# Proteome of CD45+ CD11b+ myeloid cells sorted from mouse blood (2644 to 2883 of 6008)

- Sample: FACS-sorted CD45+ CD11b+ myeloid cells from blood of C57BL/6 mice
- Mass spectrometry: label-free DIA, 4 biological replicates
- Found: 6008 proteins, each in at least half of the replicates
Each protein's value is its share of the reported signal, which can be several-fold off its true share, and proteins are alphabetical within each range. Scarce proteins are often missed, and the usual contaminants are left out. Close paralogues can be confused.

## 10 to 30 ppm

| Gene | Accession | Description |
| --- | --- | --- |
| 9930111J21Rik1 | Q5SVP0 | RIKEN cDNA 9930111J21 gene 1 |
| Abce1 | P61222 | ATP-binding cassette sub-family E member 1 |
| Acyp1 | P56376 | Acylphosphatase-1 |
| Adam19 | O35674 | Disintegrin and metalloproteinase domain-containing protein 19 |
| Adamtsl2 | Q7TSK7 | ADAMTS-like protein 2 |
| Adgre1 | Q61549 | Adhesion G protein-coupled receptor E1 |
| Adnp | Q9Z103 | Activity-dependent neuroprotector homeobox protein |
| Ahcyl1 | Q80SW1 | S-adenosylhomocysteine hydrolase-like protein 1 |
| Akap10 | O88845 | A-kinase anchor protein 10, mitochondrial |
| Akr1e2 | Q9DCT1 | 1,5-anhydro-D-fructose reductase |
| Akt2 | Q60823 | RAC-beta serine/threonine-protein kinase |
| Aldh1b1 | Q9CZS1 | Aldehyde dehydrogenase X, mitochondrial |
| Amdhd2 | Q8JZV7 | N-acetylglucosamine-6-phosphate deacetylase |
| Ankle2 | Q6P1H6 | Ankyrin repeat and LEM domain-containing protein 2 |
| Antxr1 | Q9CZ52 | Anthrax toxin receptor 1 |
| Antxr2 | Q6DFX2 | Anthrax toxin receptor 2 |
| Ap4m1 | Q9JKC7 | AP-4 complex subunit mu-1 |
| Apoo | Q9DCZ4 | MICOS complex subunit Mic26 |
| Apool | Q78IK4 | MICOS complex subunit Mic27 |
| App | P12023 | Amyloid-beta precursor protein |
| Aqr | Q8CFQ3 | RNA helicase aquarius |
| Arfip1 | G5E8V9 | Arfaptin-1 |
| Arhgap12 | Q8C0D4 | Rho GTPase-activating protein 12 |
| Arhgap31 | A6X8Z5 | Rho GTPase-activating protein 31 |
| Arid1a | A2BH40 | AT-rich interactive domain-containing protein 1A |
| Atad3a | Q925I1 | ATPase family AAA domain-containing protein 3A |
| Atp13a1 | Q9EPE9 | Endoplasmic reticulum transmembrane helix translocase |
| Atxn10 | P28658 | Ataxin-10 |
| Btaf1 | E9QAE3 | B-TFIID TATA-box binding protein associated factor 1 |
| Cc2d1b | Q8BRN9 | Coiled-coil and C2 domain-containing protein 1B |
| Ccdc93 | Q7TQK5 | Coiled-coil domain-containing protein 93 |
| Ccn2 | P29268 | CCN family member 2 |
| Ccnt1 | Q9QWV9 | Cyclin-T1 |
| Cd82 | P40237 | CD82 antigen |
| Cdh11 | P55288 | Cadherin-11 |
| Cdk6 | Q64261 | Cyclin-dependent kinase 6 |
| Cebpb | P28033 | CCAAT/enhancer-binding protein beta |
| Chmp1b2 | Q9CQD4 | Charged multivesicular body protein 1B2 |
| Clasp1 | A0A087WP42 | CLIP-associating protein 1 |
| Cmah | Q61419 | Cytidine monophosphate-N-acetylneuraminic acid hydroxylase |
| Cntn4 | Q69Z26 | Contactin-4 |
| Cops5 | O35864 | COP9 signalosome complex subunit 5 |
| Cox6b1 | P56391 | Cytochrome c oxidase subunit 6B1 |
| Cpox | P36552 | Oxygen-dependent coproporphyrinogen-III oxidase, mitochondrial |
| Cpsf3 | Q9QXK7 | Cleavage and polyadenylation specificity factor subunit 3 |
| Crnkl1 | P63154 | Crooked neck-like protein 1 |
| Crot | Q9DC50 | Peroxisomal carnitine O-octanoyltransferase |
| Ctbs | Q8R242 | Di-N-acetylchitobiase |
| Ctc1 | Q5SUQ9 | CST complex subunit CTC1 |
| Cul2 | Q9D4H8 | Cullin-2 |
| Dcaf8 | Q8N7N5 | DDB1- and CUL4-associated factor 8 |
| Ddhd2 | Q80Y98 | Triacylglycerol hydrolase DDHD2 |
| Ddx27 | Q921N6 | Probable ATP-dependent RNA helicase DDX27 |
| Dennd4b | Q3U1Y4 | DENN domain-containing protein 4B |
| Dhrs7b | Q99J47 | Dehydrogenase/reductase SDR family member 7B |
| Dmxl1 | Q6PNC0 | DmX-like protein 1 |
| Dnajc2 | P54103 | DnaJ homolog subfamily C member 2 |
| Dnajc7 | Q9QYI3 | DnaJ homolog subfamily C member 7 |
| Dock5 | B2RY04 | Dedicator of cytokinesis protein 5 |
| Dpm1 | O70152 | Dolichol-phosphate mannosyltransferase subunit 1 |
| Dynlt1 | P51807 | Dynein light chain Tctex-type 1 |
| Eci2 | Q9WUR2 | Enoyl-CoA delta isomerase 2 |
| Etfdh | Q921G7 | Electron transfer flavoprotein-ubiquinone oxidoreductase, mitochondrial |
| Fbxo22 | Q78JE5 | F-box only protein 22 |
| Fbxo30 | Q8BJL1 | F-box only protein 30 |
| Fcho2 | Q3UQN2 | F-BAR domain only protein 2 |
| Fgl2 | P12804 | Fibroleukin |
| Fuca1 | Q99LJ1 | Tissue alpha-L-fucosidase |
| Fxr1 | Q61584 | RNA-binding protein FXR1 |
| Gas7 | Q60780 | Growth arrest-specific protein 7 |
| Gbp9 | Q8BTS3 | Guanylate-binding protein 9 |
| Gfod1 | Q3UHD2 | Glucose-fructose oxidoreductase domain-containing protein 1 |
| Gnl1 | P36916 | Guanine nucleotide-binding protein-like 1 |
| Gpcpd1 | Q8C0L9 | Glycerophosphocholine phosphodiesterase GPCPD1 |
| Gsdma/Gsdma2 | Q9EST1 | Gasdermin-A |
| Gstm4 | Q8R5I6 | Glutathione S-transferase Mu 4 |
| Gstm5 | P48774 | Glutathione S-transferase Mu 5 |
| Gtf2f2 | Q8R0A0 | General transcription factor IIF subunit 2 |
| H6pd | Q8CFX1 | GDH/6PGL endoplasmic bifunctional protein |
| Hagh | Q99KB8 | Hydroxyacylglutathione hydrolase, mitochondrial |
| Hapln1 | Q9QUP5 | Hyaluronan and proteoglycan link protein 1 |
| Hgf | Q08048 | Hepatocyte growth factor |
| Hmgn2 | P09602 | Non-histone chromosomal protein HMG-17 |
| Hmox2 | O70252 | Heme oxygenase 2 |
| Hpcal1 | P62748 | Hippocalcin-like protein 1 |
| Hpf1 | Q8CFE2 | Histone PARylation factor 1 |
| Hsdl1 | Q8BTX9 | Inactive hydroxysteroid dehydrogenase-like protein 1 |
| Hspa4l | P48722 | Heat shock 70 kDa protein 4L |
| Ifit1 | Q64282 | Antiviral innate immune response effector IFIT1 |
| Igbp1 | Q61249 | Immunoglobulin-binding protein 1 |
| Ik | Q9Z1M8 | Protein Red |
| Il1rn | P25085 | Interleukin-1 receptor antagonist protein |
| Ipmk | Q7TT16 | Inositol polyphosphate multikinase |
| Irgm1 | Q60766 | Immunity-related GTPase family M protein 1 |
| Isoc2a | P85094 | Isochorismatase domain-containing protein 2A |
| Itgb3 | O54890 | Integrin beta-3 |
| Kbtbd7 | G5E8C2 | Kelch repeat and BTB (POZ) domain containing 7 |
| Kpna1 | Q60960 | Importin subunit alpha-5 |
| Krit1 | Q6S5J6 | Krev interaction trapped protein 1 |
| Kyat3 | Q71RI9 | Kynurenine--oxoglutarate transaminase 3 |
| Lama2 | Q60675 | Laminin subunit alpha-2 |
| Las1l | A2BE28 | Ribosomal biogenesis protein LAS1L |
| Lemd3 | Q9WU40 | Inner nuclear membrane protein Man1 |
| Lrba | A0A0A6YXL6 | Lipopolysaccharide-responsive and beige-like anchor protein |
| Lrrk1 | Q3UHC2 | Leucine-rich repeat serine/threonine-protein kinase 1 |
| Ltb4r | O88855 | Leukotriene B4 receptor 1 |
| Lyst | G5E8Q0 | Lysosomal-trafficking regulator |
| M6pr | P24668 | Cation-dependent mannose-6-phosphate receptor |
| Map1s | Q8C052 | Microtubule-associated protein 1S |
| Marchf5 | Q3KNM2 | E3 ubiquitin-protein ligase MARCHF5 |
| Mat1a | Q91X83 | S-adenosylmethionine synthase isoform type-1 |
| Max | P28574 | Protein max |
| Megf10 | Q6DIB5 | Multiple epidermal growth factor-like domains protein 10 |
| Mon2 | Q80TL7 | Protein MON2 homolog |
| Mpc1 | P63030 | Mitochondrial pyruvate carrier 1 |
| Mrpl38 | Q8K2M0 | Large ribosomal subunit protein mL38 |
| Mrps23 | Q8VE22 | Small ribosomal subunit protein mS23 |
| Mtmr1 | Q9Z2C4 | Phosphatidylinositol-3-phosphate phosphatase MTMR1 |
| Mtmr3 | Q8K296 | Phosphatidylinositol-3,5-bisphosphate 3-phosphatase MTMR3 |
| Mycbp2 | F6SMY7 | E3 ubiquitin-protein ligase MYCBP2 |
| Myoc | O70624 | Myocilin |
| Naa10 | Q9QY36 | N-alpha-acetyltransferase 10 |
| Naa12 | Q9CQX6 | N-terminal amino-acid N(alpha)-acetyltransferase NatA |
| Naa50 | Q6PGB6 | N-alpha-acetyltransferase 50 |
| Ndrg1 | Q62433 | Protein NDRG1 |
| Ndufa11 | Q9D8B4 | NADH dehydrogenase [ubiquinone] 1 alpha subcomplex subunit 11 |
| Nfatc2ip | O09130 | NFATC2-interacting protein |
| Nfs1 | Q9Z1J3 | Cysteine desulfurase |
| Nisch | Q80TM9 | Nischarin |
| Nkiras2 | Q9CR56 | NF-kappa-B inhibitor-interacting Ras-like protein 2 |
| Nmral1 | Q8K2T1 | NmrA-like family domain-containing protein 1 |
| Nop10 | Q9CQS2 | H/ACA ribonucleoprotein complex subunit 3 |
| Nop16 | Q9CPT5 | Nucleolar protein 16 |
| Npc1 | O35604 | NPC intracellular cholesterol transporter 1 |
| Nup155 | Q99P88 | Nuclear pore complex protein Nup155 |
| Nup50 | Q9JIH2 | Nuclear pore complex protein Nup50 |
| Oat | P29758 | Ornithine aminotransferase, mitochondrial |
| Opa1 | P58281 | Dynamin-like GTPase OPA1, mitochondrial |
| Osbpl2 | Q8BX94 | Oxysterol-binding protein-related protein 2 |
| Parp14 | Q2EMV9 | Protein mono-ADP-ribosyltransferase PARP14 |
| Pdpk1 | Q9Z2A0 | 3-phosphoinositide-dependent protein kinase 1 |
| Pgm3 | Q9CYR6 | Phosphoacetylglucosamine mutase |
| Pgrmc2 | Q80UU9 | Membrane-associated progesterone receptor component 2 |
| Phax | Q9JJT9 | Phosphorylated adapter RNA export protein |
| Pip4p1 | Q3TWL2 | Type 1 phosphatidylinositol 4,5-bisphosphate 4-phosphatase |
| Pla2g15 | Q8VEB4 | Lysosomal phospholipase A and acyltransferase |
| Plscr1 | Q9JJ00 | Phospholipid scramblase 1 |
| Pnpo | Q91XF0 | Pyridoxine-5'-phosphate oxidase |
| Ppig | A2AR02 | Peptidyl-prolyl cis-trans isomerase G |
| Ppih | Q9D868 | Peptidyl-prolyl cis-trans isomerase H |
| Ppil1 | Q9D0W5 | Peptidyl-prolyl cis-trans isomerase-like 1 |
| Ppp1r18 | Q8BQ30 | Phostensin |
| Ppp1r21 | Q3TDD9 | Protein phosphatase 1 regulatory subunit 21 |
| Ppp1r7 | Q3UM45 | Protein phosphatase 1 regulatory subunit 7 |
| Ppp5c | Q60676 | Serine/threonine-protein phosphatase 5 |
| Ppt2 | O35448 | Lysosomal thioesterase PPT2 |
| Ppwd1 | Q8CEC6 | Peptidylprolyl isomerase domain and WD repeat-containing protein 1 |
| Prkd2 | Q8BZ03 | Serine/threonine-protein kinase D2 |
| Prpf4 | Q9DAW6 | U4/U6 small nuclear ribonucleoprotein Prp4 |
| Prpsap1 | B1AT82 | Phosphoribosyl pyrophosphate synthetase-associated protein 1 |
| Prune1 | Q8BIW1 | Exopolyphosphatase PRUNE1 |
| Psap | Q61207 | Prosaposin |
| Ptprm | P28828 | Receptor-type tyrosine-protein phosphatase mu |
| Ptprs | B0V2N1 | Receptor-type tyrosine-protein phosphatase S |
| Rab24 | P35290 | Ras-related protein Rab-24 |
| Raf1 | Q99N57 | RAF proto-oncogene serine/threonine-protein kinase |
| Ranbp3 | Q9CT10 | Ran-binding protein 3 |
| Rb1 | P13405 | Retinoblastoma-associated protein |
| Reln | Q60841 | Reelin |
| Rfc2 | Q9WUK4 | Replication factor C subunit 2 |
| Rfc5 | Q9D0F6 | Replication factor C subunit 5 |
| Rftn1 | Q6A0D4 | Raftlin |
| Rheb | Q921J2 | GTP-binding protein Rheb |
| Ripk3 | Q9QZL0 | Receptor-interacting serine/threonine-protein kinase 3 |
| Robo1 | O89026 | Roundabout homolog 1 |
| Rpap3 | Q9D706 | RNA polymerase II-associated protein 3 |
| Rps6ka2 | Q9WUT3 | Ribosomal protein S6 kinase alpha-2 |
| Rras | P10833 | Ras-related protein R-Ras |
| Rtf1 | A2AQ19 | RNA polymerase-associated protein RTF1 homolog |
| Sbno1 | B2RRI2 | Protein strawberry notch homolog 1 |
| Scaf4 | Q7TSH6 | SR-related and CTD-associated factor 4 |
| Sdf2l1 | Q9ESP1 | Stromal cell-derived factor 2-like protein 1 |
| Sdhc | Q9CZB0 | Succinate dehydrogenase cytochrome b560 subunit, mitochondrial |
| Sephs2 | P97364 | Selenide, water dikinase 2 |
| Sgk3 | Q9ERE3 | Serine/threonine-protein kinase Sgk3 |
| Sh3glb2 | Q8R3V5 | Endophilin-B2 |
| Siglec12 | Q91Y57 | Sialic acid-binding Ig-like lectin 12 |
| Slc12a9 | Q99MR3 | Solute carrier family 12 member 9 |
| Slc44a1 | Q6X893 | Choline transporter-like protein 1 |
| Slc4a1ap | E9PX68 | Solute carrier family 4 (anion exchanger), member 1, adaptor protein |
| Slpi | P97430 | Antileukoproteinase |
| Snrpb2 | Q9CQI7 | U2 small nuclear ribonucleoprotein B'' |
| Snrpf | P62307 | Small nuclear ribonucleoprotein F |
| Son | H9KV00 | Son DNA binding protein |
| Sp1 | O89090 | Transcription factor Sp1 |
| Spr | Q64105 | Sepiapterin reductase |
| Srsf5 | O35326 | Serine/arginine-rich splicing factor 5 |
| St3gal1 | P54751 | CMP-N-acetylneuraminate-beta-galactosamide-alpha-2,3-sialyltransferase 1 |
| St8sia4 | Q64692 | CMP-N-acetylneuraminate-poly-alpha-2,8-sialyltransferase |
| Sts | P50427 | Steryl-sulfatase |
| Suclg2 | Q9Z2I8 | Succinate--CoA ligase [GDP-forming] subunit beta, mitochondrial |
| Sympk | Q80X82 | Symplekin |
| Taf6 | Q62311 | Transcription initiation factor TFIID subunit 6 |
| Tagln | P37804 | Transgelin |
| Tbc1d1 | Q60949 | TBC1 domain family member 1 |
| Tcn2 | O88968 | Transcobalamin-2 |
| Thumpd1 | Q99J36 | THUMP domain-containing protein 1 |
| Timm44 | O35857 | Mitochondrial import inner membrane translocase subunit TIM44 |
| Tinagl1 | Q99JR5 | Tubulointerstitial nephritis antigen-like |
| Tlr9 | Q9EQU3 | Toll-like receptor 9 |
| Tm9sf4 | Q8BH24 | Transmembrane 9 superfamily member 4 |
| Tmem40 | E9QN39 | Transmembrane protein 40 |
| Tmod1 | P49813 | Tropomodulin-1 |
| Tpd52 | F8WHQ1 | Tumor protein D52 |
| Tpd52l2 | Q9CYZ2 | Tumor protein D54 |
| Traf3ip3 | Q8C0G2 | TRAF3-interacting JNK-activating modulator |
| Trappc4 | Q9ES56 | Trafficking protein particle complex subunit 4 |
| Trappc5 | Q9CQA1 | Trafficking protein particle complex subunit 5 |
| Trmt6 | Q8CE96 | tRNA (adenine(58)-N(1))-methyltransferase non-catalytic subunit TRM6 |
| Trpv2 | Q9WTR1 | Transient receptor potential cation channel subfamily V member 2 |
| Tst | P52196 | Thiosulfate sulfurtransferase |
| Tubg1 | P83887 | Tubulin gamma-1 chain |
| Uap1 | Q91YN5 | UDP-N-acetylhexosamine pyrophosphorylase |
| Uba6 | Q8C7R4 | Ubiquitin-like modifier-activating enzyme 6 |
| Ubac2 | Q8R1K1 | Ubiquitin-associated domain-containing protein 2 |
| Ubash3a | Q3V3E1 | Ubiquitin-associated and SH3 domain-containing protein A |
| Ube2h | P62257 | Ubiquitin-conjugating enzyme E2 H |
| Ube3a | O08759 | Ubiquitin-protein ligase E3A |
| Vac14 | Q80WQ2 | Protein VAC14 homolog |
| Vkorc1l1 | Q6TEK5 | Vitamin K epoxide reductase complex subunit 1-like protein 1 |
| Vps35l | Q8BWQ6 | VPS35 endosomal protein-sorting factor-like |
| Vti1b | O88384 | Vesicle transport through interaction with t-SNAREs homolog 1B |
| Wdhd1 | P59328 | WD repeat and HMG-box DNA-binding protein 1 |
| Wdr12 | Q9JJA4 | Ribosome biogenesis protein WDR12 |
| Wfikkn2 | Q7TQN3 | WAP, Kazal, immunoglobulin, Kunitz and NTR domain-containing protein 2 |
| Xab2 | Q9DCD2 | Pre-mRNA-splicing factor SYF1 |
| Xpo7 | Q9EPK7 | Exportin-7 |
| Xylt1 | Q811B1 | Xylosyltransferase 1 |
| Zc3h11a | Q6NZF1 | Zinc finger CCCH domain-containing protein 11A |
| Zc3h18 | G3X8T2 | Zinc finger CCCH-type containing 18 |